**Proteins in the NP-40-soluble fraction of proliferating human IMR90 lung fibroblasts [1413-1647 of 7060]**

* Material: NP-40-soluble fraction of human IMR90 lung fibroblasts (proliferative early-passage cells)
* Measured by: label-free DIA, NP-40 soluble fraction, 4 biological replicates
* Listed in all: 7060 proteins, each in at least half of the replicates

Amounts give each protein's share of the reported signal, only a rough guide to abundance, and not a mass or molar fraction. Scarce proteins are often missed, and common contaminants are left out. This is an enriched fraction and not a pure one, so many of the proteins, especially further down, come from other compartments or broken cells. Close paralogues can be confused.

rank,gene,accession,description,share (%),detected_in,annotated_in
1413,MRPL46,Q9H2W6,Large ribosomal subunit protein mL46,0.02,4/4,mitochondrion
1414,CBFB,Q13951,Core-binding factor subunit beta,0.02,4/4,nucleus
1415,ITGAV,P06756,Integrin alpha-V,0.02,4/4,cell membrane and cell junction
1416,PDLIM7,Q9NR12,PDZ and LIM domain protein 7,0.02,4/4,cytoplasm and cytoskeleton
1417,COPS3,Q9UNS2,COP9 signalosome complex subunit 3,0.02,4/4,cytoplasm and nucleus
1418,CCDC134,Q9H6E4,Coiled-coil domain-containing protein 134,0.02,4/4,endoplasmic reticulum and secreted
1419,PABPC1,A0A7I2YQ88,Polyadenylate-binding protein,0.02,4/4,
1420,LBR,Q14739,Delta(14)-sterol reductase LBR,0.02,4/4,nucleus and endoplasmic reticulum
1421,NAA15,Q9BXJ9,"N-alpha-acetyltransferase 15, NatA auxiliary subunit",0.02,4/4,cytoplasm and nucleus
1422,ALDH4A1,P30038,"Delta-1-pyrroline-5-carboxylate dehydrogenase, mitochondrial",0.02,4/4,mitochondrion
1423,CLEC14A,Q86T13,C-type lectin domain family 14 member A,0.02,4/4,membrane
1424,GNB4,Q9HAV0,Guanine nucleotide-binding protein subunit beta-4,0.02,4/4,
1425,ECH1,Q13011,"Delta(3,5)-Delta(2,4)-dienoyl-CoA isomerase, mitochondrial",0.02,4/4,mitochondrion and peroxisome
1426,C1QTNF5,Q9BXJ0,Complement C1q tumor necrosis factor-related protein 5,0.02,4/4,secreted
1427,PCYOX1,Q9UHG3,Prenylcysteine oxidase 1,0.02,4/4,lysosome
1428,TTC1,Q99614,Tetratricopeptide repeat protein 1,0.02,4/4,
1429,TAX1BP3,O14907,Tax1-binding protein 3,0.02,4/4,cytoplasm and nucleus
1430,GSTM2,P28161,Glutathione S-transferase Mu 2,0.02,4/4,cytoplasm
1431,VSIG10,Q8N0Z9,V-set and immunoglobulin domain-containing protein 10,0.02,4/4,membrane
1432,CCDC25,Q86WR0,Coiled-coil domain-containing protein 25,0.02,4/4,cell membrane and endomembrane system
1433,DCTN6,O00399,Dynactin subunit 6,0.02,4/4,cytoplasm and cytoskeleton
1434,AP1G1,O43747,AP-1 complex subunit gamma-1,0.02,4/4,Golgi and cytoplasmic vesicle
1435,RAD23A,P54725,UV excision repair protein RAD23 homolog A,0.02,4/4,nucleus
1436,GMPPA,Q96IJ6,Mannose-1-phosphate guanylyltransferase regulatory subunit alpha,0.02,4/4,cytoplasm
1437,IDH2,P48735,"Isocitrate dehydrogenase [NADP], mitochondrial",0.02,4/4,mitochondrion
1438,ADI1,Q9BV57,Acireductone dioxygenase,0.02,4/4,cytoplasm and nucleus
1439,STX7,O15400,Syntaxin-7,0.02,4/4,early endosome membrane
1440,TMX1,Q9H3N1,Thioredoxin-related transmembrane protein 1,0.02,4/4,endoplasmic reticulum and mitochondrion
1441,FKBP4,Q02790,Peptidyl-prolyl cis-trans isomerase FKBP4,0.02,4/4,cytoplasm and cytosol
1442,NSFL1C,Q9UNZ2,NSFL1 cofactor p47,0.02,4/4,nucleus and Golgi
1443,MAFF,Q9ULX9,Transcription factor MafF,0.02,4/4,nucleus
1444,GPAA1,O43292,GPI-anchor transamidase component GPAA1,0.02,4/4,endoplasmic reticulum
1445,ARMT1,Q9H993,Damage-control phosphatase ARMT1,0.02,4/4,
1446,CD46,P15529,Membrane cofactor protein,0.02,4/4,cytoplasmic vesicle and secretory vesicle
1447,LAMTOR4,Q0VGL1,Ragulator complex protein LAMTOR4,0.02,4/4,lysosome
1448,TRAPPC5,Q8IUR0,Trafficking protein particle complex subunit 5,0.02,4/4,Golgi and endoplasmic reticulum
1449,TRAM1,Q15629,Translocating chain-associated membrane protein 1,0.02,4/4,endoplasmic reticulum
1450,ASL,P04424,Argininosuccinate lyase,0.02,4/4,
1451,LSM12,Q3MHD2,Protein LSM12,0.02,4/4,cytoplasm
1452,EIF2S3,P41091,Eukaryotic translation initiation factor 2 subunit 3,0.02,4/4,cytoplasm and cytosol
1453,A0A8I5KWQ7,A0A8I5KWQ7,Krev interaction trapped protein 1,0.02,4/4,
1454,ISCU,Q9H1K1,Iron-sulfur cluster assembly enzyme ISCU,0.02,4/4,mitochondrion and cytoplasm
1455,AP2S1,P53680,AP-2 complex subunit sigma,0.02,4/4,cell membrane and membrane
1456,CORO1A,P31146,Coronin-1A,0.02,4/4,cytoplasm and cytoskeleton
1457,ABHD12,Q8N2K0,Lysophosphatidylserine lipase ABHD12,0.02,4/4,endoplasmic reticulum
1458,NMT1,P30419,Glycylpeptide N-tetradecanoyltransferase 1,0.019,4/4,cytoplasm and cytosol
1459,MRPS7,Q9Y2R9,Small ribosomal subunit protein uS7m,0.019,4/4,mitochondrion
1460,TPBG,Q13641,Trophoblast glycoprotein,0.019,4/4,cell membrane
1461,UBE2H,P62256,Ubiquitin-conjugating enzyme E2 H,0.019,4/4,
1462,PAAF1,Q9BRP4,Proteasomal ATPase-associated factor 1,0.019,4/4,
1463,TMEM181,Q9P2C4,Transmembrane protein 181,0.019,4/4,membrane
1464,FKBP7,Q9Y680,Peptidyl-prolyl cis-trans isomerase FKBP7,0.019,4/4,endoplasmic reticulum
1465,POLDIP2,Q9Y2S7,Polymerase delta-interacting protein 2,0.019,4/4,mitochondrion and nucleus
1466,UQCR10,Q9UDW1,Cytochrome b-c1 complex subunit 9,0.019,4/4,mitochondrion
1467,PPP1CC,P36873,Serine/threonine-protein phosphatase PP1-gamma catalytic subunit,0.019,4/4,cytoplasm and nucleus
1468,COPE,O14579,Coatomer subunit epsilon,0.019,4/4,cytoplasm and Golgi
1469,IGF2R,P11717,Cation-independent mannose-6-phosphate receptor,0.019,4/4,Golgi and endosome membrane
1470,PSIP1,O75475,PC4 and SFRS1-interacting protein,0.019,4/4,nucleus
1471,HDGFL3,Q9Y3E1,Hepatoma-derived growth factor-related protein 3,0.019,4/4,nucleus
1472,PHLDA2,Q53GA4,Pleckstrin homology-like domain family A member 2,0.019,4/4,cytoplasm and membrane
1473,ERP44,Q9BS26,Endoplasmic reticulum resident protein 44,0.019,4/4,endoplasmic reticulum
1474,CTBP2,P56545,C-terminal-binding protein 2,0.019,4/4,nucleus and synapse
1475,IDH3A,P50213,"Isocitrate dehydrogenase [NAD] subunit alpha, mitochondrial",0.019,4/4,mitochondrion
1476,ADSS2,P30520,Adenylosuccinate synthetase isozyme 2,0.019,4/4,cytoplasm and mitochondrion
1477,COPB1,P53618,Coatomer subunit beta,0.019,4/4,cytoplasm and Golgi
1478,TIMM17A,Q99595,Mitochondrial import inner membrane translocase subunit Tim17-A,0.019,4/4,mitochondrion
1479,KCTD5,Q9NXV2,BTB/POZ domain-containing protein KCTD5,0.019,4/4,cytoplasm and cytosol
1480,CDKN2C,P42773,Cyclin-dependent kinase 4 inhibitor C,0.019,4/4,
1481,DPP7,Q9UHL4,Dipeptidyl peptidase 2,0.019,4/4,lysosome and cytoplasmic vesicle
1482,COX6C,P09669,Cytochrome c oxidase subunit 6C,0.019,4/4,mitochondrion
1483,NDUFA11,Q86Y39,NADH dehydrogenase [ubiquinone] 1 alpha subcomplex subunit 11,0.019,4/4,mitochondrion
1484,RBMX,P38159,"RNA-binding motif protein, X chromosome",0.019,4/4,nucleus
1485,EFTUD2,Q15029,116 kDa U5 small nuclear ribonucleoprotein component,0.019,4/4,nucleus
1486,RP2,O75695,Protein XRP2,0.019,4/4,cell membrane and cell projection
1487,RPS7,P62081,Small ribosomal subunit protein eS7,0.019,4/4,cytoplasm and cytoskeleton
1488,ASPH,Q12797,Aspartyl/asparaginyl beta-hydroxylase,0.019,4/4,endoplasmic reticulum and sarcoplasmic reticulum membrane
1489,MAP1B,P46821,Microtubule-associated protein 1B,0.019,4/4,cytoplasm and cytoskeleton
1490,FAHD2A,Q96GK7,"Oxaloacetate tautomerase FAHD2A, mitochondrial",0.019,4/4,mitochondrion
1491,TNPO1,Q92973,Transportin-1,0.019,4/4,cytoplasm and nucleus
1492,CD81,P60033,CD81 antigen,0.019,4/4,cell membrane and basolateral cell membrane
1493,MCM5,P33992,DNA replication licensing factor MCM5,0.019,4/4,nucleus and chromosome
1494,HGSNAT,Q68CP4,Heparan-alpha-glucosaminide N-acetyltransferase,0.019,4/4,lysosome
1495,CNPY3,Q9BT09,Protein canopy homolog 3,0.019,4/4,endoplasmic reticulum
1496,EOGT,Q5NDL2,EGF domain-specific O-linked N-acetylglucosamine transferase,0.019,4/4,endoplasmic reticulum
1497,PPP1R7,Q15435,Protein phosphatase 1 regulatory subunit 7,0.019,4/4,nucleus
1498,RPS19,P39019,Small ribosomal subunit protein eS19,0.019,4/4,cytoplasm and nucleus
1499,DNM2,P50570,Dynamin-2,0.019,4/4,cytoplasm and cytoskeleton
1500,SF3B4,Q15427,Splicing factor 3B subunit 4,0.019,4/4,nucleus
1501,TSPAN6,O43657,Tetraspanin-6,0.019,4/4,membrane
1502,IPO7,O95373,Importin-7,0.019,4/4,cytoplasm and nucleus
1503,PON2,A0A0J9YXF2,Paraoxonase,0.019,4/4,
1504,DNAJB1,P25685,DnaJ homolog subfamily B member 1,0.019,4/4,cytoplasm and nucleus
1505,MCAM,P43121,Cell surface glycoprotein MUC18,0.019,4/4,membrane
1506,USP5,P45974,Ubiquitin carboxyl-terminal hydrolase 5,0.019,4/4,cytoplasm and stress granule
1507,SAR1B,Q9Y6B6,Small COPII coat GTPase SAR1B,0.019,4/4,endoplasmic reticulum and Golgi
1508,CARS1,P49589,"Cysteine--tRNA ligase, cytoplasmic",0.019,4/4,cytoplasm
1509,CDK4,P11802,Cyclin-dependent kinase 4,0.019,4/4,cytoplasm and nucleus
1510,PPP4C,P60510,Serine/threonine-protein phosphatase 4 catalytic subunit,0.019,4/4,cytoplasm and nucleus
1511,ARFIP1,P53367,Arfaptin-1,0.019,4/4,Golgi
1512,TMPO,P42166,"Lamina-associated polypeptide 2, isoform alpha",0.019,4/4,nucleus and chromosome
1513,COX5B,P10606,"Cytochrome c oxidase subunit 5B, mitochondrial",0.019,4/4,mitochondrion
1514,SACM1L,Q9NTJ5,Phosphatidylinositol-3-phosphatase SAC1,0.019,4/4,endoplasmic reticulum and Golgi
1515,MSMO1,Q15800,Methylsterol monooxygenase 1,0.019,4/4,endoplasmic reticulum
1516,RPL13,P26373,Large ribosomal subunit protein eL13,0.019,4/4,cytoplasm
1517,MICOS13,Q5XKP0,MICOS complex subunit MIC13,0.019,4/4,mitochondrion
1518,CD99,P14209,CD99 antigen,0.019,4/4,membrane
1519,GBA1,P04062,Lysosomal acid glucosylceramidase,0.019,4/4,lysosome
1520,TMBIM6,P55061,Bax inhibitor 1,0.019,4/4,endoplasmic reticulum
1521,CHRAC1,Q9NRG0,Chromatin accessibility complex protein 1,0.019,4/4,nucleus
1522,SLC44A2,Q8IWA5,Choline transporter-like protein 2,0.019,4/4,cell membrane and mitochondrion
1523,CDKN1A,P38936,Cyclin-dependent kinase inhibitor 1,0.018,4/4,cytoplasm and nucleus
1524,MARCHF5,Q9NX47,E3 ubiquitin-protein ligase MARCHF5,0.018,4/4,mitochondrion and endoplasmic reticulum
1525,PDHA1,P08559,"Pyruvate dehydrogenase E1 component subunit alpha, somatic form, mitochondrial",0.018,4/4,mitochondrion
1526,S100A4,P26447,Protein S100-A4,0.018,4/4,secreted and nucleus
1527,TPP1,O14773,Tripeptidyl-peptidase 1,0.018,4/4,lysosome and melanosome
1528,SNRPF,P62306,Small nuclear ribonucleoprotein F,0.018,4/4,cytoplasm and cytosol
1529,TM9SF4,Q92544,Transmembrane 9 superfamily member 4,0.018,4/4,membrane and Golgi
1530,NT5C2,A0A6Q8PHP0,Cytosolic purine 5'-nucleotidase,0.018,4/4,
1531,RBL1,P28749,Retinoblastoma-like protein 1,0.018,3/4,nucleus
1532,PPP3R1,P63098,Calcineurin subunit B type 1,0.018,4/4,cytoplasm and cytosol
1533,ENAH,Q8N8S7,Protein enabled homolog,0.018,4/4,cytoplasm and cytoskeleton
1534,SMC2,O95347,Structural maintenance of chromosomes protein 2,0.018,4/4,nucleus and cytoplasm
1535,NUP93,Q8N1F7,Nuclear pore complex protein Nup93,0.018,4/4,nucleus and nuclear pore complex
1536,GMDS,O60547,"GDP-mannose 4,6 dehydratase",0.018,4/4,
1537,CAPN2,P17655,Calpain-2 catalytic subunit,0.018,4/4,cytoplasm and cell membrane
1538,CSRP1,P21291,Cysteine and glycine-rich protein 1,0.018,4/4,nucleus
1539,NIT1,Q86X76,Deaminated glutathione amidase,0.018,4/4,mitochondrion and cytoplasm
1540,KPNA4,O00629,Importin subunit alpha-3,0.018,4/4,cytoplasm and nucleus
1541,SUCLG1,P53597,"Succinate--CoA ligase [ADP/GDP-forming] subunit alpha, mitochondrial",0.018,4/4,mitochondrion
1542,LACTB,P83111,"Serine beta-lactamase-like protein LACTB, mitochondrial",0.018,4/4,mitochondrion
1543,THYN1,Q9P016,Thymocyte nuclear protein 1,0.018,4/4,nucleus
1544,NUDT2,P50583,Bis(5'-nucleosyl)-tetraphosphatase [asymmetrical],0.018,4/4,
1545,PBDC1,Q9BVG4,Protein PBDC1,0.018,4/4,
1546,NIT2,Q9NQR4,Omega-amidase NIT2,0.018,4/4,cytoplasm
1547,U2AF1,Q01081,Splicing factor U2AF 35 kDa subunit,0.018,4/4,nucleus
1548,PROCR,Q9UNN8,Endothelial protein C receptor,0.018,4/4,membrane
1549,CEBPB,P17676,CCAAT/enhancer-binding protein beta,0.018,4/4,nucleus and cytoplasm
1550,GLIPR2,Q9H4G4,Golgi-associated plant pathogenesis-related protein 1,0.018,4/4,Golgi
1551,SERBP1,Q8NC51,SERPINE1 mRNA-binding protein 1,0.018,4/4,cytoplasm and nucleus
1552,PIR,O00625,Pirin,0.018,4/4,nucleus and cytoplasm
1553,SLC52A2,Q9HAB3,"Solute carrier family 52, riboflavin transporter, member 2",0.018,4/4,cell membrane
1554,SLC2A10,O95528,"Solute carrier family 2, facilitated glucose transporter member 10",0.018,4/4,endomembrane system and cytoplasm
1555,NCL,H7BY16,Nucleolin,0.018,4/4,
1556,CASP3,P42574,Caspase-3,0.018,4/4,cytoplasm
1557,NDUFA6,P56556,NADH dehydrogenase [ubiquinone] 1 alpha subcomplex subunit 6,0.018,4/4,mitochondrion
1558,SLC25A20,O43772,Mitochondrial carnitine/acylcarnitine carrier protein,0.018,4/4,mitochondrion
1559,GLRX3,O76003,Glutaredoxin-3,0.018,4/4,cytoplasm and cytosol
1560,RANBP1,P43487,Ran-specific GTPase-activating protein,0.018,4/4,
1561,DDX42,Q86XP3,ATP-dependent RNA helicase DDX42,0.018,4/4,cytoplasm and nucleus
1562,CFAP20,Q9Y6A4,Cilia- and flagella-associated protein 20,0.018,4/4,nucleus and cytoplasm
1563,UBA6,A0AVT1,Ubiquitin-like modifier-activating enzyme 6,0.018,4/4,
1564,PMVK,Q15126,Phosphomevalonate kinase,0.018,4/4,cytoplasm and cytosol
1565,RNF25,Q96BH1,E3 ubiquitin-protein ligase RNF25,0.018,4/4,cytoplasm
1566,CWC15,Q9P013,Spliceosome-associated protein CWC15 homolog,0.018,4/4,nucleus
1567,SERPINB1,P30740,Leukocyte elastase inhibitor,0.018,4/4,secreted and cytoplasm
1568,PLSCR1,O15162,Phospholipid scramblase 1,0.018,4/4,cell membrane and nucleus
1569,COPA,P53621,Coatomer subunit alpha,0.018,4/4,cytoplasm and Golgi
1570,CPSF7,Q8N684,Cleavage and polyadenylation specificity factor subunit 7,0.018,4/4,nucleus and cytoplasm
1571,MRPL11,Q9Y3B7,Large ribosomal subunit protein uL11m,0.018,4/4,mitochondrion
1572,PCOLCE,Q15113,Procollagen C-endopeptidase enhancer 1,0.018,4/4,secreted
1573,FABP4,P15090,"Fatty acid-binding protein, adipocyte",0.018,4/4,cytoplasm and nucleus
1574,PITPNA,Q00169,Phosphatidylinositol transfer protein alpha isoform,0.018,4/4,cytoplasm and nucleus
1575,SEPTIN8,F8W8I8,Septin,0.018,4/4,
1576,SBDS,Q9Y3A5,Ribosome maturation protein SBDS,0.018,4/4,cytoplasm and nucleus
1577,PPP1R2,P41236,Protein phosphatase inhibitor 2,0.018,4/4,
1578,SRSF9,Q13242,Serine/arginine-rich splicing factor 9,0.018,4/4,nucleus
1579,RPS5,P46782,Small ribosomal subunit protein uS7,0.018,4/4,cytoplasm and nucleus
1580,NUDCD2,Q8WVJ2,NudC domain-containing protein 2,0.018,4/4,chromosome and centromere
1581,SPTLC2,O15270,Serine palmitoyltransferase 2,0.018,4/4,endoplasmic reticulum
1582,AIMP2,Q13155,Aminoacyl tRNA synthase complex-interacting multifunctional protein 2,0.018,4/4,cytoplasm and cytosol
1583,TMEM147,Q9BVK8,BOS complex subunit TMEM147,0.018,4/4,endoplasmic reticulum and nucleus
1584,TAPBP,O15533,Tapasin,0.018,4/4,endoplasmic reticulum
1585,MCMBP,Q9BTE3,Mini-chromosome maintenance complex-binding protein,0.018,4/4,nucleus
1586,CMBL,Q96DG6,Carboxymethylenebutenolidase homolog,0.018,4/4,cytoplasm and cytosol
1587,NUP43,Q8NFH3,Nucleoporin Nup43,0.018,4/4,chromosome and centromere
1588,OVCA2,Q8WZ82,Esterase OVCA2,0.018,4/4,
1589,BNIP2,Q12982,BCL2/adenovirus E1B 19 kDa protein-interacting protein 2,0.018,4/4,cytoplasm and perinuclear region
1590,MTX2,O75431,Metaxin-2,0.018,4/4,mitochondrion
1591,NDUFA5,Q16718,NADH dehydrogenase [ubiquinone] 1 alpha subcomplex subunit 5,0.018,4/4,mitochondrion
1592,XPO7,Q9UIA9,Exportin-7,0.018,4/4,cytoplasm and nucleus
1593,BCCIP,Q9P287,BRCA2 and CDKN1A-interacting protein,0.018,4/4,nucleus and cytoplasm
1594,EIF3D,O15371,Eukaryotic translation initiation factor 3 subunit D,0.017,4/4,cytoplasm
1595,TJP2,Q9UDY2,Tight junction protein 2,0.017,4/4,cell junction and adherens junction
1596,FUS,P35637,RNA-binding protein FUS,0.017,4/4,nucleus
1597,LANCL1,O43813,Glutathione S-transferase LANCL1,0.017,4/4,cytoplasm and cell membrane
1598,AP1B1,Q10567,AP-1 complex subunit beta-1,0.017,4/4,Golgi and cytoplasmic vesicle
1599,STAMBPL1,Q96FJ0,AMSH-like protease,0.017,4/4,
1600,SF3B5,Q9BWJ5,Splicing factor 3B subunit 5,0.017,4/4,nucleus
1601,VPS28,Q9UK41,Vacuolar protein sorting-associated protein 28 homolog,0.017,4/4,cell membrane and late endosome membrane
1602,MAP3K2,Q9Y2U5,Mitogen-activated protein kinase kinase kinase 2,0.017,4/4,cytoplasm and nucleus
1603,OCIAD2,Q56VL3,OCIA domain-containing protein 2,0.017,4/4,endosome and mitochondrion
1604,DERL1,Q9BUN8,Derlin-1,0.017,4/4,endoplasmic reticulum
1605,SLC1A4,P43007,Neutral amino acid transporter A,0.017,4/4,membrane and melanosome
1606,TARDBP,Q13148,TAR DNA-binding protein 43,0.017,4/4,nucleus and cytoplasm
1607,ATP1B1,P05026,Sodium/potassium-transporting ATPase subunit beta-1,0.017,4/4,cell membrane and apical cell membrane
1608,SETD7,Q8WTS6,Histone-lysine N-methyltransferase SETD7,0.017,4/4,nucleus and chromosome
1609,PAPSS2,O95340,Bifunctional 3'-phosphoadenosine 5'-phosphosulfate synthase 2,0.017,4/4,
1610,CHORDC1,Q9UHD1,Cysteine and histidine-rich domain-containing protein 1,0.017,4/4,
1611,JAGN1,Q8N5M9,Protein jagunal homolog 1,0.017,4/4,endoplasmic reticulum
1612,LRRC40,Q9H9A6,Leucine-rich repeat-containing protein 40,0.017,4/4,
1613,RAB11B,Q15907,Ras-related protein Rab-11B,0.017,4/4,recycling endosome membrane and cytoplasmic vesicle
1614,USO1,O60763,General vesicular transport factor p115,0.017,4/4,cytoplasm and cytosol
1615,MATR3,A8MXP9,Matrin-3,0.017,4/4,
1616,YIF1B,Q5BJH7,Protein YIF1B,0.017,4/4,endoplasmic reticulum and Golgi
1617,RPE,Q96AT9,Ribulose-phosphate 3-epimerase,0.017,4/4,
1618,FGF2,P09038,Fibroblast growth factor 2,0.017,4/4,secreted and nucleus
1619,PGGT1B,P53609,Geranylgeranyl transferase type-1 subunit beta,0.017,4/4,
1620,MRPL21,Q7Z2W9,Large ribosomal subunit protein bL21m,0.017,4/4,mitochondrion
1621,HSP90AB2P,Q58FF8,Putative heat shock protein HSP 90-beta 2,0.017,4/4,cytoplasm
1622,MAVS,Q7Z434,Mitochondrial antiviral-signaling protein,0.017,4/4,mitochondrion and peroxisome
1623,LAMB2,P55268,Laminin subunit beta-2,0.017,4/4,secreted and extracellular space
1624,NT5DC3,Q86UY8,5'-nucleotidase domain-containing protein 3,0.017,4/4,
1625,LZIC,Q8WZA0,Protein LZIC,0.017,4/4,
1626,IST1,P53990,IST1 homolog,0.017,4/4,cytoplasmic vesicle and cytoplasm
1627,UGCG,Q16739,Ceramide glucosyltransferase,0.017,4/4,Golgi
1628,SERINC3,Q13530,Serine incorporator 3,0.017,4/4,cell membrane and Golgi
1629,NAPG,Q99747,Gamma-soluble NSF attachment protein,0.017,4/4,membrane and Golgi
1630,POMP,Q9Y244,Proteasome maturation protein,0.017,4/4,cytoplasm and cytosol
1631,CKLF,Q9UBR5,Chemokine-like factor,0.017,3/4,secreted and membrane
1632,UBE2T,Q9NPD8,Ubiquitin-conjugating enzyme E2 T,0.017,4/4,nucleus
1633,EXOSC9,Q06265,Exosome complex component RRP45,0.017,4/4,cytoplasm and nucleus
1634,CYB5R1,Q9UHQ9,NADH-cytochrome b5 reductase 1,0.017,4/4,membrane
1635,RPL30,P62888,Large ribosomal subunit protein eL30,0.017,4/4,cytoplasm
1636,FAM98B,Q52LJ0,Protein FAM98B,0.017,4/4,nucleus and cytoplasm
1637,RPS17,P08708,Small ribosomal subunit protein eS17,0.017,4/4,cytoplasm and nucleus
1638,MICA,Q29983,MHC class I polypeptide-related sequence A,0.017,4/4,cell membrane and cytoplasm
1639,SLC38A1,Q9H2H9,Sodium-coupled neutral amino acid symporter 1,0.017,4/4,cell membrane
1640,APH1A,Q96BI3,Gamma-secretase subunit APH-1A,0.017,4/4,endoplasmic reticulum and Golgi
1641,HMGB3,O15347,High mobility group protein B3,0.017,4/4,nucleus and chromosome
1642,PYCARD,Q9ULZ3,Apoptosis-associated speck-like protein containing a CARD,0.017,4/4,cytoplasm and inflammasome
1643,TRIR,Q9BQ61,Telomerase RNA component interacting RNase,0.017,4/4,
1644,CHP1,Q99653,Calcineurin B homologous protein 1,0.017,4/4,nucleus and cytoplasm
1645,NDUFAF3,Q9BU61,NADH dehydrogenase [ubiquinone] 1 alpha subcomplex assembly factor 3,0.017,4/4,nucleus and mitochondrion
1646,COASY,Q13057,Bifunctional coenzyme A synthase,0.017,4/4,cytoplasm and mitochondrion
1647,CD82,P27701,CD82 antigen,0.017,4/4,cell membrane and cytoplasmic vesicle